PA14_16260 (Putative oxidoreductase, FAD/FMN-binding), Pseudomonas aeruginosa [A0A0H2ZEZ4]

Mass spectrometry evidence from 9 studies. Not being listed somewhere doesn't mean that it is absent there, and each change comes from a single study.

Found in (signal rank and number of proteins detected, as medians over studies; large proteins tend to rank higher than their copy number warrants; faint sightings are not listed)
- pellicle biofilm | no. 310 of 1800 (1 study)
- cultured cells | no. 400 of 2600 (7 studies, 300 to 1300)

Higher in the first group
- Pseudomonas aeruginosa PA14 cultures; SsoPox W263I lactonase vs inactive SsoPox 5A8: 6.9x (n=4)
- Pseudomonas aeruginosa PA14 liquid cultures; 6 h vs 1 h of growth: 2.4x (n=4)

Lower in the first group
- Pseudomonas aeruginosa UCBPP-PA14 cells in MOPS minimal medium; nutrient-replete growth vs 48 h nitrogen starvation: 6.9x (n=4)
- Pseudomonas aeruginosa PA14 liquid cultures; 3 h vs 1 h of growth: 5x (n=4)